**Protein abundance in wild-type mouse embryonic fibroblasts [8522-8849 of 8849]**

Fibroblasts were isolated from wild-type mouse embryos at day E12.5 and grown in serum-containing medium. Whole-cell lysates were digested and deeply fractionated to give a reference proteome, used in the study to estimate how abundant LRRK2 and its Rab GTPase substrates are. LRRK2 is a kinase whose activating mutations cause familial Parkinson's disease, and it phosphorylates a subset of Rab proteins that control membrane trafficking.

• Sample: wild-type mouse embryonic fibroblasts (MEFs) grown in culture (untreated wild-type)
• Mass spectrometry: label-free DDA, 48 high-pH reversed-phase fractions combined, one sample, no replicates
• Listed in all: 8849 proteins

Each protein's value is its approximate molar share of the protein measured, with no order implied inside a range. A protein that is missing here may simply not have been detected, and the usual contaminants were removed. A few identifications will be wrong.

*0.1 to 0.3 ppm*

| symbol | description |
| --- | --- |
| Abca2 | ATP-binding cassette sub-family A member 2 |
| Abca4 | Retinal-specific phospholipid-transporting ATPase ABCA4 |
| Abca5 | Cholesterol transporter ABCA5 |
| Abcb11 | Bile salt export pump |
| Abcb9 | ABC-type oligopeptide transporter ABCB9 |
| Abcg1 | ATP-binding cassette sub-family G member 1 |
| Abhd15 | Protein ABHD15 |
| Abtb2 | Ankyrin repeat and BTB/POZ domain-containing protein 2 |
| Actn3 | Alpha-actinin-3 |
| Adcy4 | Adenylate cyclase type 4 |
| Adgrg1 | Adhesion G-protein coupled receptor G1 |
| Afap1l2 | Actin filament-associated protein 1-like 2 |
| Ahi1 | Jouberin |
| Ajuba | LIM domain-containing protein ajuba |
| Alms1 | Centrosome-associated protein ALMS1 |
| Amer1 | APC membrane recruitment protein 1 |
| Anks6 | Ankyrin repeat and SAM domain-containing protein 6 |
| Ano1 | Anoctamin-1 |
| Arhgap11a | Rho GTPase-activating protein 11A |
| Arhgap26 | Rho GTPase-activating protein 26 |
| Arhgap27 | Rho GTPase-activating protein 27 |
| Arhgap32 | Rho GTPase-activating protein 32 |
| Arsj | Arylsulfatase J |
| Aspm | Abnormal spindle-like microcephaly-associated protein homolog |
| Asxl1 | Polycomb group protein ASXL1 |
| Atad5 | ATPase family AAA domain-containing protein 5 |
| Atosb | Atos homolog protein B |
| Atp10a | Phospholipid-transporting ATPase VA |
| Atp13a2 | Polyamine-transporting ATPase 13A2 |
| B3galt1 | Beta-1,3-galactosyltransferase 1 |
| Bcdin3d | RNA 5'-monophosphate methyltransferase |
| Bcorl1 | BCL-6 corepressor-like protein 1 |
| Bmpr1b | Bone morphogenetic protein receptor type-1B |
| Bora | Protein aurora borealis |
| Brsk2 | Serine/threonine-protein kinase BRSK2 |
| Btrc | F-box/WD repeat-containing protein 1A |
| C1rl | Complement C1r subcomponent-like protein |
| C3 | Complement C3 |
| Ca12 | Carbonic anhydrase 12 |
| Cacna1c | Voltage-dependent L-type calcium channel subunit alpha-1C |
| Cadps2 | Calcium-dependent secretion activator 2 |
| Card11 | Caspase recruitment domain-containing protein 11 |
| Ccdc61 | Centrosomal protein CCDC61 |
| Ccdc88b | Coiled-coil domain-containing protein 88B |
| Ccp110 | Centriolar coiled-coil protein of 110 kDa |
| Cdh1 | Cadherin-1 |
| Cdh15 | Cadherin-15 |
| Cep104 | Centrosomal protein of 104 kDa |
| Cep120 | Centrosomal protein of 120 kDa |
| Cep63 | Centrosomal protein of 63 kDa |
| Cfap54 | Cilia- and flagella-associated protein 54 |
| Cgn | Cingulin |
| Clstn3 | Calsyntenin-3 |
| Cmtr2 | Cap-specific mRNA (nucleoside-2'-O-)-methyltransferase 2 |
| Cntn3 | Contactin-3 |
| Cramp1 | Protein cramped-like |
| Crppa | D-ribitol-5-phosphate cytidylyltransferase |
| Dcaf12 | DDB1- and CUL4-associated factor 12 |
| Dcaf15 | DDB1- and CUL4-associated factor 15 |
| Ddx11 | ATP-dependent DNA helicase DDX11 |
| Dennd11 | DENN domain-containing protein 11 |
| Depdc1a | DEP domain-containing protein 1A |
| Depdc7 | DEP domain-containing protein 7 |
| Det1 | DET1 homolog |
| Dixdc1 | Dixin |
| Dmtf1 | Cyclin-D-binding Myb-like transcription factor 1 |
| Dnm3 | Dynamin-3 |
| Dpf1 | Zinc finger protein neuro-d4 |
| Dpp4 | Dipeptidyl peptidase 4 |
| Ell2 | RNA polymerase II elongation factor ELL2 |
| Eng | Endoglin |
| Engase | Cytosolic endo-beta-N-acetylglucosaminidase |
| Epc1 | Enhancer of polycomb homolog 1 |
| Esco2 | N-acetyltransferase ESCO2 |
| Fam110b | Protein FAM110B |
| FAM186A | Protein FAM186A |
| Fam193b | Protein FAM193B |
| Fanca | Fanconi anemia group A protein homolog |
| Fancm | Fanconi anemia group M protein homolog |
| Fbxl12 | F-box/LRR-repeat protein 12 |
| Fbxo10 | F-box only protein 10 |
| Fbxw4 | F-box/WD repeat-containing protein 4 |
| Fdxacb1 | Ferredoxin-fold anticodon-binding domain-containing protein 1 homolog |
| Fgd2 | FYVE, RhoGEF and PH domain-containing protein 2 |
| Fggy | FGGY carbohydrate kinase domain-containing protein |
| Fignl1 | Fidgetin-like protein 1 |
| Firrm | FIGNL1-interacting regulator of recombination and mitosis |
| Fmo5 | Flavin-containing monooxygenase 5 |
| Foxg1 | Forkhead box protein G1 |
| Fsd1l | FSD1-like protein |
| G2e3 | G2/M phase-specific E3 ubiquitin-protein ligase |
| Galnt5 | Polypeptide N-acetylgalactosaminyltransferase 5 |
| Gas2l3 | GAS2-like protein 3 |
| Gdf11 | Growth/differentiation factor 11 |
| Gipc3 | PDZ domain-containing protein GIPC3 |
| Glis3/Glis1 | Zinc finger protein GLIS3 |
| Gpatch2 | G patch domain-containing protein 2 |
| Gprasp1 | G-protein coupled receptor-associated sorting protein 1 |
| Gucy1a1 | Guanylate cyclase soluble subunit alpha-1 |
| Haspin | Serine/threonine-protein kinase haspin |
| Heph | Hephaestin |
| Hipk3 | Homeodomain-interacting protein kinase 3 |
| Hivep2 | Transcription factor HIVEP2 |
| Hmcn2 | Hemicentin-2 |
| Hrob | Homologous recombination OB-fold protein |
| Icam5 | Intercellular adhesion molecule 5 |
| Iffo1 | Non-homologous end joining factor IFFO1 |
| Ifi205a | Interferon-activable protein 205-A |
| Ikbke | Inhibitor of nuclear factor kappa-B kinase subunit epsilon |
| Il16 | Pro-interleukin-16 |
| Il17ra | Interleukin-17 receptor A |
| Il17rc | Interleukin-17 receptor C |
| Isl2 | Insulin gene enhancer protein ISL-2 |
| Jade1 | Protein Jade-1 |
| Jarid2 | Protein Jumonji |
| Kalrn | Kalirin |
| Katnip | Katanin-interacting protein |
| Kbtbd11 | Kelch repeat and BTB domain-containing protein 11 |
| Kdm4c | Lysine-specific demethylase 4C |
| Lats2 | Serine/threonine-protein kinase LATS2 |
| Ldhd | Probable D-lactate dehydrogenase, mitochondrial |
| Letm2 | LETM1 domain-containing protein LETM2, mitochondrial |
| Lgr4 | Leucine-rich repeat-containing G-protein coupled receptor 4 |
| Lmtk2 | Serine/threonine-protein kinase LMTK2 |
| Lrp4 | Low-density lipoprotein receptor-related protein 4 |
| Lrp8 | Low-density lipoprotein receptor-related protein 8 |
| Lrrc49 | Leucine-rich repeat-containing protein 49 |
| Lrrc8b | Volume-regulated anion channel subunit LRRC8B |
| Lrrcc1 | Leucine-rich repeat and coiled-coil domain-containing protein 1 |
| Map3k11 | Mitogen-activated protein kinase kinase kinase 11 |
| Map3k12 | Mitogen-activated protein kinase kinase kinase 12 |
| Map3k5 | Mitogen-activated protein kinase kinase kinase 5 |
| Mboat1 | Membrane-bound glycerophospholipid O-acyltransferase 1 |
| Mdga1 | MAM domain-containing glycosylphosphatidylinositol anchor protein 1 |
| Mdk | Midkine |
| Mex3b | RNA-binding protein MEX3B |
| Mindy4 | Probable ubiquitin carboxyl-terminal hydrolase MINDY-4 |
| Moxd1 | DBH-like monooxygenase protein 1 |
| Msx1 | Homeobox protein MSX-1 |
| Mtarc1 | Mitochondrial amidoxime-reducing component 1 |
| Mtbp | Mdm2-binding protein |
| Mus81 | Structure-specific endonuclease subunit MUS81 |
| Myh1/Myh8 | Myosin-1 |
| Myo7b | Unconventional myosin-VIIb |
| Mysm1 | Deubiquitinase MYSM1 |
| N4bp2l2 | NEDD4-binding protein 2-like 2 |
| Nadsyn1 | Glutamine-dependent NAD(+) synthetase |
| Naip2 | Baculoviral IAP repeat-containing protein 1b |
| Nav3 | Neuron navigator 3 |
| Ncoa1 | Nuclear receptor coactivator 1 |
| Negr1 | Neuronal growth regulator 1 |
| Nek3 | Serine/threonine-protein kinase Nek3 |
| Neto2 | Neuropilin and tolloid-like protein 2 |
| Nfkbil1 | NF-kappa-B inhibitor-like protein 1 |
| Nhsl1 | NHS-like protein 1 |
| Nlk | Serine/threonine-protein kinase NLK |
| Nova1 | RNA-binding protein Nova-1 |
| Nphp1 | Nephrocystin-1 |
| Nr1d1 | Nuclear receptor subfamily 1 group D member 1 |
| Nr4a1 | Nuclear receptor subfamily 4 group A member 1 |
| Nuak1 | NUAK family SNF1-like kinase 1 |
| Oas3 | 2'-5'-oligoadenylate synthase 3 |
| Oasl1 | 2'-5'-oligoadenylate synthase-like protein 1 |
| Ogfrl1 | Opioid growth factor receptor-like protein 1 |
| Pcsk5 | Proprotein convertase subtilisin/kexin type 5 |
| Pde4a | 3',5'-cyclic-AMP phosphodiesterase 4A |
| Pdgfrl | Platelet-derived growth factor receptor-like protein |
| Pdss1 | All trans-polyprenyl-diphosphate synthase PDSS1 |
| Per2 | Period circadian protein homolog 2 |
| Phex | Phosphate-regulating neutral endopeptidase PHEX |
| Phf1 | PHD finger protein 1 |
| Phf20 | PHD finger protein 20 |
| Pik3cd | Phosphatidylinositol 4,5-bisphosphate 3-kinase catalytic subunit delta isoform |
| Pkn3 | Serine/threonine-protein kinase N3 |
| Plce1 | 1-phosphatidylinositol 4,5-bisphosphate phosphodiesterase epsilon-1 |
| Plxdc1 | Plexin domain-containing protein 1 |
| Pof1b | Protein POF1B |
| Ppm1d | Protein phosphatase 1D |
| Prdm5 | PR domain zinc finger protein 5 |
| Prickle2 | Prickle-like protein 2 |
| Prpf40b | Pre-mRNA-processing factor 40 homolog B |
| Ptprz1 | Receptor-type tyrosine-protein phosphatase zeta |
| Pus3 | tRNA pseudouridine(38/39) synthase |
| Rad54l | DNA repair and recombination protein RAD54-like |
| Rbm12b1 | RNA-binding protein 12B-A |
| Rcor2 | REST corepressor 2 |
| Recql5 | ATP-dependent DNA helicase Q5 |
| Resf1 | Retroelement silencing factor 1 |
| Rmi1 | RecQ-mediated genome instability protein 1 |
| Robo2 | Roundabout homolog 2 |
| Rora | Nuclear receptor ROR-alpha |
| Rragd | Ras-related GTP-binding protein D |
| Scin | Scinderin |
| Scmh1 | Polycomb protein SCMH1 |
| Scube3 | Signal peptide, CUB and EGF-like domain-containing protein 3 |
| Sdk2 | Protein sidekick-2 |
| Selp | P-selectin |
| Sema4d | Semaphorin-4D |
| Sema4g | Semaphorin-4G |
| Sema6a | Semaphorin-6A |
| Setd5 | Histone-lysine N-methyltransferase SETD5 |
| Setmar | Histone-lysine N-methyltransferase SETMAR |
| Sh3rf1 | E3 ubiquitin-protein ligase SH3RF1 |
| Shroom1 | Protein Shroom1 |
| Skt | Sickle tail protein |
| Slc39a3 | Zinc transporter ZIP3 |
| Slc6a17 | Sodium-dependent neutral amino acid transporter SLC6A17 |
| Slitrk1 | SLIT and NTRK-like protein 1 |
| Spta1 | Spectrin alpha chain, erythrocytic 1 |
| Ssh2 | Protein phosphatase Slingshot homolog 2 |
| Stil | SCL-interrupting locus protein homolog |
| Stk35 | Serine/threonine-protein kinase 35 |
| Strip2 | Striatin-interacting proteins 2 |
| Sugct | Succinyl-CoA:glutarate CoA-transferase |
| Swsap1 | ATPase SWSAP1 |
| Syn1 | Synapsin-1 |
| Tab3 | TGF-beta-activated kinase 1 and MAP3K7-binding protein 3 |
| Taf1c | TATA box-binding protein-associated factor RNA polymerase I subunit C |
| Taf3 | Transcription initiation factor TFIID subunit 3 |
| Talpid3 | Protein TALPID3 |
| Tbc1d14 | TBC1 domain family member 14 |
| TCAIM | T-cell activation inhibitor, mitochondrial |
| Tek | Angiopoietin-1 receptor |
| Tlcd2 | TLC domain-containing protein 2 |
| Tmco4 | Transmembrane and coiled-coil domain-containing protein 4 |
| Tmtc2 | Protein O-mannosyl-transferase TMTC2 |
| Tnfaip3 | Tumor necrosis factor alpha-induced protein 3 |
| Traf3ip1 | TRAF3-interacting protein 1 |
| Trappc14 | Trafficking protein particle complex subunit 14 |
| Trim8 | E3 ubiquitin-protein ligase TRIM8 |
| Trmo | tRNA (adenine(37)-N6)-methyltransferase |
| Trmt13 | tRNA:m(4)X modification enzyme TRM13 homolog |
| Tshz3 | Teashirt homolog 3 |
| Ttc12 | Tetratricopeptide repeat protein 12 |
| Ttf1 | Transcription termination factor 1 |
| Ttll1 | Polyglutamylase complex subunit TTLL1 |
| Ttll4 | Tubulin monoglutamylase TTLL4 |
| Ttyh3 | Protein tweety homolog 3 |
| Tyro3 | Tyrosine-protein kinase receptor TYRO3 |
| Unc13d | Protein unc-13 homolog D |
| Unc80 | Protein unc-80 homolog |
| Unkl | Putative E3 ubiquitin-protein ligase UNKL |
| Usp54 | Ubiquitin carboxyl-terminal hydrolase 54 |
| Uty | Histone demethylase UTY |
| Uvssa | UV-stimulated scaffold protein A |
| Wdr76 | WD repeat-containing protein 76 |
| Whamm | WASP homolog-associated protein with actin, membranes and microtubules |
| Whr1 | Winged helix repair factor 1 |
| Wwp1 | NEDD4-like E3 ubiquitin-protein ligase WWP1 |
| Xpc | DNA repair protein complementing XP-C cells homolog |
| Xylt1 | Xylosyltransferase 1 |
| Zbed6 | Zinc finger BED domain-containing protein 6 |
| Zdhhc12 | Palmitoyltransferase ZDHHC12 |
| Zfpm2 | Zinc finger protein ZFPM2 |
| Znf276 | Zinc finger protein 276 |
| Znf316 | Zinc finger protein 316 |
| Znf513 | Zinc finger protein 513 |
| Znf579 | Zinc finger protein 579 |
| Znf608 | Zinc finger protein 608 |
| Znf618 | Zinc finger protein 618 |
| Znf654 | Zinc finger protein 654 |
| Znf770 | Zinc finger protein 770 |
| Znf865 | Zinc finger protein 865 |
| Zswim6 | Zinc finger SWIM domain-containing protein 6 |
| Zxdc/Zxdb | Zinc finger protein ZXDC |

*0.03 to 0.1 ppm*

| symbol | protein name |
| --- | --- |
| Abcc12 | ATP-binding cassette sub-family C member 12 |
| Abcd2 | ATP-binding cassette sub-family D member 2 |
| Acvrl1 | Activin receptor type-1-like |
| Aldh3a1 | Aldehyde dehydrogenase, dimeric NADP-preferring |
| Asb1 | Ankyrin repeat and SOCS box protein 1 |
| Atosa | Atos homolog protein A |
| C2cd3 | C2 domain-containing protein 3 |
| Cacna1h | Voltage-dependent T-type calcium channel subunit alpha-1H |
| Chd5 | Chromodomain-helicase-DNA-binding protein 5 |
| Chd6 | Chromodomain-helicase-DNA-binding protein 6 |
| Chd9 | Chromodomain-helicase-DNA-binding protein 9 |
| Cobl | Protein cordon-bleu |
| Cul9 | Cullin-9 |
| Dna2 | DNA replication ATP-dependent helicase/nuclease DNA2 |
| Dnai4 | Dynein axonemal intermediate chain 4 |
| Fam110a | Protein FAM110A |
| Fbf1 | Fas-binding factor 1 |
| Folh1 | Glutamate carboxypeptidase 2 |
| Intu | Protein inturned |
| Ipp | Actin-binding protein IPP |
| Klhdc10 | Kelch domain-containing protein 10 |
| Lrif1 | Ligand-dependent nuclear receptor-interacting factor 1 |
| Lrp1b | Low-density lipoprotein receptor-related protein 1B |
| Mcm10 | Protein MCM10 homolog |
| Mcph1 | Microcephalin |
| Mpnd | MPN domain-containing protein |
| Mybl2 | Myb-related protein B |
| Nedd9 | Enhancer of filamentation 1 |
| Nphp4 | Nephrocystin-4 |
| Patj | InaD-like protein |
| Poc1b | POC1 centriolar protein homolog B |
| Ppip5k1 | Inositol hexakisphosphate and diphosphoinositol-pentakisphosphate kinase 1 |
| Prodh | Proline dehydrogenase 1, mitochondrial |
| Q3UJC8 | Uncharacterized protein C5orf34 homolog |
| Rapgef5 | Rap guanine nucleotide exchange factor 5 |
| Sall1/Sall3 | Sal-like protein 1 |
| Sdk1 | Protein sidekick-1 |
| Sytl4 | Synaptotagmin-like protein 4 |
| Tbc1d9 | TBC1 domain family member 9 |
| Tbx1 | T-box transcription factor TBX1 |
| Tenm4 | Teneurin-4 |
| Thsd7a | Thrombospondin type-1 domain-containing protein 7A |
| Tspyl2 | Testis-specific Y-encoded-like protein 2 |
| Unc13b | Protein unc-13 homolog B |
| Usp37 | Ubiquitin carboxyl-terminal hydrolase 37 |
| Wdr90 | WD repeat-containing protein 90 |
| Wrap73 | WD repeat-containing protein WRAP73 |
| Zfp184 | Zinc finger protein 184 |
| Zfta | Zinc finger translocation-associated protein |
| Znf250 | Zinc finger protein 250 |
| Znf507 | Zinc finger protein 507 |
| Zranb3 | DNA annealing helicase and endonuclease ZRANB3 |

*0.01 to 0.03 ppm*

| gene name | protein |
| --- | --- |
| Arap2 | Arf-GAP with Rho-GAP domain, ANK repeat and PH domain-containing protein 2 |
| Dennd3 | DENN domain-containing protein 3 |
| Mipol1 | Mirror-image polydactyly gene 1 protein homolog |
| Ppfia3 | Liprin-alpha-3 |
| Pskh1 | Serine/threonine-protein kinase H1 |
| Ptch1 | Protein patched homolog 1 |
| Rest | RE1-silencing transcription factor |
| Shroom3 | Protein Shroom3 |
| Slx4 | Structure-specific endonuclease subunit SLX4 |

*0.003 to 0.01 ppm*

| gene | name |
| --- | --- |
| Cntn6 | Contactin-6 |
| Znf280d | Zinc finger protein 280D |